# GLYMA_10G247500 (SMP domain-containing protein), Glycine max

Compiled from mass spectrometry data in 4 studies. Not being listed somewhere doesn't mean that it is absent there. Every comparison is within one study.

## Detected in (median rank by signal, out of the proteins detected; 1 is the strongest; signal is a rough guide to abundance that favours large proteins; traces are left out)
• tempeh (microbial community with Glycine max) | rank 32 of 1100 (1 study)
• tofu | rank 71 of 1300 (1 study)
• soy milk | rank 32 of 160 (1 study)
• miso (microbial community with Glycine max) | rank 150 of 1200 (1 study)

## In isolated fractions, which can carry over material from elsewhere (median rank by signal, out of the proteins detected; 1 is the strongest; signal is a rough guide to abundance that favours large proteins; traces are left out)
• seed, protein isolate | rank 28 of 220 (1 study)

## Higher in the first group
• 50 mM CaCl2 vs water — radicles of germinating soybean seeds — 3.4-fold (n=3)